**Elongator acetyltransferase complex subunit 2 (ELP2), Chlorocebus sabaeus**

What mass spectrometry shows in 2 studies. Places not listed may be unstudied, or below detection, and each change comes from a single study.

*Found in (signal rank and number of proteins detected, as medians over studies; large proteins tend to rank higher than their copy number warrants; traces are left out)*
Vero E6 cells; rank 1600 of 4000 (1 study)
Vero E6 cells (Chlorocebus sabaeus with Severe acute respiratory syndrome coronavirus 2); rank 2200 of 4300 (1 study)
COS-7 cells; rank 3600 of 7900 (1 study)